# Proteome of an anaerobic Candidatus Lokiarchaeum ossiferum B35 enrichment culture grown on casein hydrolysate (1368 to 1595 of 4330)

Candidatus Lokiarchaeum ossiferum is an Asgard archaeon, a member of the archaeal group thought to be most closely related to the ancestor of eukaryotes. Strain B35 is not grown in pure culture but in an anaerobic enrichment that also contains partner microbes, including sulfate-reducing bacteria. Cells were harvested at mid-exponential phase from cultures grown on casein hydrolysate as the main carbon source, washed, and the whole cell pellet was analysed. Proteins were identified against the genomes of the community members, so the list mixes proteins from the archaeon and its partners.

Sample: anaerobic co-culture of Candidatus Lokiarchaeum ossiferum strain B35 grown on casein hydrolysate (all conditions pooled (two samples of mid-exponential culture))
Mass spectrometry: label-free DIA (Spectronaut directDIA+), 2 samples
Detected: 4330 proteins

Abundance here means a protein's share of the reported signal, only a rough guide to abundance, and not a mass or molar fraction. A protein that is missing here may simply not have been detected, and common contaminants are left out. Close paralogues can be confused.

| rank | symbol | description | abundance (ppm) |
| --- | --- | --- | --- |
| 1368 | DGCBBPAI03153 | Alkaline phosphatase synthesis transcriptional regulatory protein PhoP | 90 |
| 1369 | DGCBBPAI01387 | hypothetical protein | 90 |
| 1370 | GNAMCCOK03981 | hypothetical protein | 90 |
| 1371 | GNAMCCOK03005 | hypothetical protein | 90 |
| 1372 | GNAMCCOK02794 | hypothetical protein | 90 |
| 1373 | DGCBBPAI02256 | hypothetical protein | 90 |
| 1374 | DGCBBPAI00254 | Amino-acid acetyltransferase | 89 |
| 1375 | DGCBBPAI00488 | Nucleoid occlusion factor SlmA | 89 |
| 1376 | DGCBBPAI02930 | Hydrogenase maturation factor HypD | 89 |
| 1377 | GNAMCCOK04354 | GDP-mannose 4,6-dehydratase | 89 |
| 1378 | GNAMCCOK02585 | Imidazolonepropionase | 88 |
| 1379 | GNAMCCOK02813 | hypothetical protein | 88 |
| 1380 | DGCBBPAI01593 | hypothetical protein | 88 |
| 1381 | DGCBBPAI00057 | hypothetical protein | 88 |
| 1382 | GNAMCCOK00680 | hypothetical protein | 88 |
| 1383 | GNAMCCOK03434 | Xaa-Pro dipeptidase | 88 |
| 1384 | GNAMCCOK03478 | hypothetical protein | 88 |
| 1385 | DGCBBPAI03261 | Translation initiation factor IF-1 | 88 |
| 1386 | DGCBBPAI03125 | hypothetical protein | 88 |
| 1387 | GNAMCCOK02076 | hypothetical protein | 88 |
| 1388 | DGCBBPAI01493 | Phosphate acyltransferase | 88 |
| 1389 | DGCBBPAI02928 | D-alanine--D-alanine ligase | 88 |
| 1390 | GNAMCCOK04623 | DNA gyrase subunit A | 88 |
| 1391 | GNAMCCOK04972 | hypothetical protein | 87 |
| 1392 | DGCBBPAI02797 | Lactate utilization protein C | 87 |
| 1393 | GNAMCCOK01005 | hypothetical protein | 87 |
| 1394 | DGCBBPAI00784 | hypothetical protein | 87 |
| 1395 | GNAMCCOK03331 | hypothetical protein | 87 |
| 1396 | GNAMCCOK02255 | Glutamyl-tRNA(Gln) amidotransferase subunit D | 87 |
| 1397 | DGCBBPAI00899 | 2-hydroxymuconate semialdehyde hydrolase | 87 |
| 1398 | DGCBBPAI00007 | putative nicotinate-nucleotide adenylyltransferase | 87 |
| 1399 | DGCBBPAI02861 | Orotate phosphoribosyltransferase | 86 |
| 1400 | DGCBBPAI00032 | Putative cysteine protease YraA | 86 |
| 1401 | DGCBBPAI01591 | Transcriptional regulator MraZ | 86 |
| 1402 | GNAMCCOK02203 | ATP-dependent zinc metalloprotease FtsH | 86 |
| 1403 | BGHNGLKD01536 | Anaerobic sulfite reductase subunit B | 85 |
| 1404 | DGCBBPAI01324 | Methionine aminopeptidase 1 | 85 |
| 1405 | GNAMCCOK04078 | 50S ribosomal protein L13 | 85 |
| 1406 | DGCBBPAI01371 | NADP-reducing hydrogenase subunit HndA | 85 |
| 1407 | DGCBBPAI00574 | 2-methoxy-6-polyprenyl-1,4-benzoquinol methylase, mitochondrial | 85 |
| 1408 | DGCBBPAI00679 | N5-carboxyaminoimidazole ribonucleotide mutase | 85 |
| 1409 | GNAMCCOK03001 | hypothetical protein | 85 |
| 1410 | BGHNGLKD00380 | hypothetical protein | 85 |
| 1411 | GNAMCCOK02747 | 50S ribosomal protein L23 | 85 |
| 1412 | GNAMCCOK00525 | hypothetical protein | 85 |
| 1413 | GNAMCCOK04850 | hypothetical protein | 84 |
| 1414 | DGCBBPAI01807 | 23S rRNA (uracil-C(5))-methyltransferase RlmCD | 84 |
| 1415 | GNAMCCOK02361 | hypothetical protein | 84 |
| 1416 | DGCBBPAI00678 | hypothetical protein | 84 |
| 1417 | BGHNGLKD01507 | hypothetical protein | 84 |
| 1418 | GNAMCCOK04499 | hypothetical protein | 84 |
| 1419 | GNAMCCOK03507 | hypothetical protein | 84 |
| 1420 | DGCBBPAI00230 | Phenylacetate-coenzyme A ligase | 83 |
| 1421 | DGCBBPAI01886 | Queuine tRNA-ribosyltransferase | 83 |
| 1422 | GNAMCCOK01762 | hypothetical protein | 83 |
| 1423 | DGCBBPAI00795 | Methylthioribose-1-phosphate isomerase | 83 |
| 1424 | GNAMCCOK04660 | Heterodisulfide reductase subunit A-like protein | 83 |
| 1425 | DGCBBPAI03132 | Transcriptional regulatory protein ZraR | 83 |
| 1426 | DGCBBPAI01317 | Selenide, water dikinase | 83 |
| 1427 | GNAMCCOK02872 | hypothetical protein | 83 |
| 1428 | DGCBBPAI01702 | Protein FdhE | 83 |
| 1429 | GNAMCCOK03811 | hypothetical protein | 83 |
| 1430 | GNAMCCOK01392 | Chaperone protein DnaJ | 82 |
| 1431 | DGCBBPAI03157 | tRNA modification GTPase MnmE | 82 |
| 1432 | GNAMCCOK01747 | hypothetical protein | 82 |
| 1433 | DGCBBPAI02385 | UDP-N-acetyl-D-mannosamine dehydrogenase | 82 |
| 1434 | DGCBBPAI01132 | Ribosomal RNA small subunit methyltransferase D | 82 |
| 1435 | DGCBBPAI02274 | Molybdopterin molybdenumtransferase | 82 |
| 1436 | DGCBBPAI00515 | hypothetical protein | 82 |
| 1437 | DGCBBPAI00209 | Hydrogenase 1 maturation protease | 81 |
| 1438 | DGCBBPAI01839 | Cell shape-determining protein MreB | 81 |
| 1439 | DGCBBPAI01425 | tRNA-2-methylthio-N(6)-dimethylallyladenosine synthase | 81 |
| 1440 | GNAMCCOK02207 | hypothetical protein | 81 |
| 1441 | GNAMCCOK02866 | hypothetical protein | 81 |
| 1442 | DGCBBPAI00566 | hypothetical protein | 81 |
| 1443 | GNAMCCOK02444 | L-rhamnose 1-dehydrogenase (NADP(+)) | 81 |
| 1444 | GNAMCCOK02246 | hypothetical protein | 81 |
| 1445 | DGCBBPAI03065 | hypothetical protein | 81 |
| 1446 | GNAMCCOK00319 | 2-oxoacid:ferredoxin oxidoreductase subunit alpha | 81 |
| 1447 | DGCBBPAI00770 | hypothetical protein | 80 |
| 1448 | DGCBBPAI01522 | hypothetical protein | 80 |
| 1449 | GNAMCCOK02841 | hypothetical protein | 80 |
| 1450 | GNAMCCOK04496 | hypothetical protein | 80 |
| 1451 | DGCBBPAI02209 | L(+)-tartrate dehydratase subunit alpha | 80 |
| 1452 | DGCBBPAI02800 | hypothetical protein | 80 |
| 1453 | GNAMCCOK04455 | hypothetical protein | 79 |
| 1454 | GNAMCCOK02832 | Serine/threonine-protein kinase PknD | 79 |
| 1455 | GNAMCCOK02424 | Succinyl-diaminopimelate desuccinylase | 79 |
| 1456 | DGCBBPAI00021 | 2-oxoglutarate oxidoreductase subunit KorA | 79 |
| 1457 | GNAMCCOK03645 | hypothetical protein | 78 |
| 1458 | GNAMCCOK02264 | Carboxy-S-adenosyl-L-methionine synthase | 78 |
| 1459 | GNAMCCOK00864 | hypothetical protein | 78 |
| 1460 | GNAMCCOK00694 | Dihydromethanophenazine:CoB--CoM heterodisulfide reductase subunit D | 78 |
| 1461 | GNAMCCOK00394 | Cysteine desulfurase | 78 |
| 1462 | DGCBBPAI02433 | 2,3-diketo-L-gulonate-binding periplasmic protein YiaO | 78 |
| 1463 | GNAMCCOK04551 | hypothetical protein | 78 |
| 1464 | GNAMCCOK04023 | hypothetical protein | 78 |
| 1465 | GNAMCCOK03967 | hypothetical protein | 78 |
| 1466 | DGCBBPAI02961 | Regulatory protein AtoC | 78 |
| 1467 | DGCBBPAI01054 | hypothetical protein | 78 |
| 1468 | DGCBBPAI01767 | Formate hydrogenlyase subunit 5 | 78 |
| 1469 | GNAMCCOK00690 | Peroxiredoxin | 78 |
| 1470 | GNAMCCOK04076 | hypothetical protein | 78 |
| 1471 | DGCBBPAI01652 | Signal recognition particle protein | 77 |
| 1472 | DGCBBPAI02695 | Glutamine transport ATP-binding protein GlnQ | 77 |
| 1473 | GNAMCCOK02448 | hypothetical protein | 77 |
| 1474 | GNAMCCOK03874 | 2,3-diketo-5-methylthiopentyl-1-phosphate enolase | 77 |
| 1475 | DGCBBPAI02240 | 50S ribosomal protein L31 | 77 |
| 1476 | DGCBBPAI02926 | Tryptophan synthase beta chain | 77 |
| 1477 | DGCBBPAI02736 | Adaptive-response sensory-kinase SasA | 77 |
| 1478 | DGCBBPAI00757 | Tol-Pal system protein TolB | 77 |
| 1479 | DGCBBPAI00023 | hypothetical protein | 77 |
| 1480 | GNAMCCOK02265 | Sulfhydrogenase 2 subunit gamma | 77 |
| 1481 | DGCBBPAI00997 | hypothetical protein | 76 |
| 1482 | DGCBBPAI00116 | Aspartate kinase Ask_LysC | 76 |
| 1483 | DGCBBPAI01158 | hypothetical protein | 76 |
| 1484 | GNAMCCOK02071 | hypothetical protein | 76 |
| 1485 | GNAMCCOK04485 | hypothetical protein | 76 |
| 1486 | DGCBBPAI00745 | hypothetical protein | 76 |
| 1487 | GNAMCCOK03551 | Putative nickel-responsive regulator | 76 |
| 1488 | GNAMCCOK03911 | D-alanine--D-alanine ligase | 76 |
| 1489 | DGCBBPAI00388 | hypothetical protein | 76 |
| 1490 | GNAMCCOK03745 | Proline--tRNA ligase | 76 |
| 1491 | DGCBBPAI02704 | hypothetical protein | 76 |
| 1492 | DGCBBPAI02021 | hypothetical protein | 76 |
| 1493 | DGCBBPAI03018 | hypothetical protein | 76 |
| 1494 | DGCBBPAI02729 | Methyl-accepting chemotaxis protein PctB | 76 |
| 1495 | GNAMCCOK02573 | Exosome complex component Rrp4 | 75 |
| 1496 | GNAMCCOK00737 | hypothetical protein | 75 |
| 1497 | GNAMCCOK04073 | hypothetical protein | 75 |
| 1498 | GNAMCCOK04175 | V-type ATP synthase beta chain | 75 |
| 1499 | DGCBBPAI00468 | Taurine--pyruvate aminotransferase | 75 |
| 1500 | DGCBBPAI02766 | Ribosomal protein S12 methylthiotransferase RimO | 75 |
| 1501 | GNAMCCOK00612 | hypothetical protein | 75 |
| 1502 | GNAMCCOK00377 | Coenzyme A disulfide reductase | 75 |
| 1503 | GNAMCCOK04600 | Amidophosphoribosyltransferase | 75 |
| 1504 | DGCBBPAI02620 | hypothetical protein | 75 |
| 1505 | GNAMCCOK01465 | hypothetical protein | 74 |
| 1506 | GNAMCCOK00119 | Bifunctional protein GlmU | 74 |
| 1507 | DGCBBPAI02594 | hypothetical protein | 74 |
| 1508 | DGCBBPAI02030 | Hydroxyethylthiazole kinase | 74 |
| 1509 | GNAMCCOK00849 | hypothetical protein | 74 |
| 1510 | GNAMCCOK01377 | hypothetical protein | 74 |
| 1511 | GNAMCCOK00841 | GTP 3',8-cyclase | 74 |
| 1512 | GNAMCCOK04792 | hypothetical protein | 74 |
| 1513 | DGCBBPAI00315 | 3-dehydroquinate dehydratase | 73 |
| 1514 | GNAMCCOK02534 | hypothetical protein | 73 |
| 1515 | GNAMCCOK02204 | hypothetical protein | 73 |
| 1516 | GNAMCCOK02962 | hypothetical protein | 73 |
| 1517 | DGCBBPAI00740 | Transcriptional regulatory protein ros | 73 |
| 1518 | GNAMCCOK03990 | Translation initiation factor 2 subunit gamma | 73 |
| 1519 | DGCBBPAI01885 | Protein QmcA | 73 |
| 1520 | GNAMCCOK04212 | Ferredoxin--NADP reductase | 73 |
| 1521 | GNAMCCOK03588 | hypothetical protein | 73 |
| 1522 | GNAMCCOK02474 | hypothetical protein | 73 |
| 1523 | DGCBBPAI00619 | hypothetical protein | 73 |
| 1524 | GNAMCCOK02645 | hypothetical protein | 73 |
| 1525 | GNAMCCOK02511 | hypothetical protein | 73 |
| 1526 | GNAMCCOK04838 | Protein-glutamate methylesterase/protein-glutamine glutaminase | 73 |
| 1527 | DGCBBPAI03040 | Flagellar basal-body rod protein FlgG | 72 |
| 1528 | DGCBBPAI01590 | Ribosomal RNA small subunit methyltransferase H | 72 |
| 1529 | GNAMCCOK03796 | hypothetical protein | 72 |
| 1530 | GNAMCCOK04728 | hypothetical protein | 72 |
| 1531 | GNAMCCOK02880 | hypothetical protein | 72 |
| 1532 | GNAMCCOK00867 | hypothetical protein | 72 |
| 1533 | GNAMCCOK00162 | hypothetical protein | 72 |
| 1534 | GNAMCCOK01287 | putative translation initiation factor IF-2 | 72 |
| 1535 | DGCBBPAI03234 | hypothetical protein | 72 |
| 1536 | DGCBBPAI01549 | Dihydropteroate synthase | 72 |
| 1537 | GNAMCCOK00088 | hypothetical protein | 72 |
| 1538 | DGCBBPAI01432 | Adenosine deaminase | 72 |
| 1539 | GNAMCCOK03585 | hypothetical protein | 72 |
| 1540 | GNAMCCOK04769 | hypothetical protein | 71 |
| 1541 | DGCBBPAI00520 | Biosynthetic arginine decarboxylase | 71 |
| 1542 | GNAMCCOK03582 | hypothetical protein | 71 |
| 1543 | GNAMCCOK01839 | Isoleucine--tRNA ligase | 71 |
| 1544 | DGCBBPAI00150 | HTH-type transcriptional regulator CymR | 71 |
| 1545 | GNAMCCOK02649 | hypothetical protein | 71 |
| 1546 | GNAMCCOK02796 | hypothetical protein | 71 |
| 1547 | GNAMCCOK03508 | Bifunctional protein GlmU | 71 |
| 1548 | DGCBBPAI00531 | hypothetical protein | 71 |
| 1549 | GNAMCCOK01236 | hypothetical protein | 71 |
| 1550 | GNAMCCOK03106 | Outer membrane protein assembly factor BamB | 71 |
| 1551 | GNAMCCOK03994 | Alanine--tRNA ligase | 71 |
| 1552 | DGCBBPAI00691 | hypothetical protein | 71 |
| 1553 | DGCBBPAI02025 | Regulatory protein AtoC | 71 |
| 1554 | DGCBBPAI02974 | HTH-type transcriptional activator CmpR | 70 |
| 1555 | DGCBBPAI02858 | Regulatory protein AtoC | 70 |
| 1556 | GNAMCCOK02644 | hypothetical protein | 70 |
| 1557 | DGCBBPAI02857 | Epimerase family protein | 70 |
| 1558 | DGCBBPAI01962 | Aldehyde oxidoreductase | 70 |
| 1559 | DGCBBPAI01221 | Beta-hexosaminidase | 70 |
| 1560 | DGCBBPAI01524 | hypothetical protein | 70 |
| 1561 | GNAMCCOK03577 | hypothetical protein | 70 |
| 1562 | GNAMCCOK02939 | 2-hydroxy-3-oxopropionate reductase | 70 |
| 1563 | DGCBBPAI02288 | hypothetical protein | 70 |
| 1564 | DGCBBPAI01152 | hypothetical protein | 70 |
| 1565 | GNAMCCOK00366 | hypothetical protein | 70 |
| 1566 | GNAMCCOK00938 | hypothetical protein | 70 |
| 1567 | CGNILGKJ03426 | GMP synthase [glutamine-hydrolyzing] | 70 |
| 1568 | GNAMCCOK04194 | Vitamin B12 import ATP-binding protein BtuD | 69 |
| 1569 | DGCBBPAI02194 | hypothetical protein | 69 |
| 1570 | DGCBBPAI00982 | Peptide chain release factor 2 | 69 |
| 1571 | DGCBBPAI02420 | Transcriptional regulatory protein LiaR | 69 |
| 1572 | GNAMCCOK02858 | hypothetical protein | 69 |
| 1573 | DGCBBPAI02619 | Nicotinamide-nucleotide amidohydrolase PncC | 69 |
| 1574 | DGCBBPAI01674 | hypothetical protein | 69 |
| 1575 | DGCBBPAI00806 | hypothetical protein | 69 |
| 1576 | GNAMCCOK04481 | hypothetical protein | 69 |
| 1577 | GNAMCCOK00373 | hypothetical protein | 69 |
| 1578 | GNAMCCOK02145 | hypothetical protein | 69 |
| 1579 | GNAMCCOK04596 | hypothetical protein | 68 |
| 1580 | GNAMCCOK01588 | hypothetical protein | 68 |
| 1581 | DGCBBPAI01471 | hypothetical protein | 68 |
| 1582 | GNAMCCOK03042 | Tryptophan--tRNA ligase | 68 |
| 1583 | DGCBBPAI01032 | Anaerobic nitric oxide reductase transcription regulator NorR | 68 |
| 1584 | DGCBBPAI03264 |  | 68 |
| 1585 | DGCBBPAI02979 | Fumarate hydratase class I, anaerobic | 68 |
| 1586 | GNAMCCOK04289 | hypothetical protein | 68 |
| 1587 | GNAMCCOK04213 | L-2-hydroxyglutarate dehydrogenase | 68 |
| 1588 | DGCBBPAI01488 | Undecaprenyl phosphate-alpha-4-amino-4-deoxy-L-arabinose arabinosyl transferase | 68 |
| 1589 | GNAMCCOK04161 | hypothetical protein | 68 |
| 1590 | DGCBBPAI02786 | DNA topoisomerase 1 | 68 |
| 1591 | DGCBBPAI03340 | hypothetical protein | 67 |
| 1592 | GNAMCCOK02969 | hypothetical protein | 67 |
| 1593 | GNAMCCOK04510 | 2-succinylbenzoate--CoA ligase | 67 |
| 1594 | GNAMCCOK01571 | hypothetical protein | 67 |
| 1595 | GNAMCCOK02763 | hypothetical protein | 67 |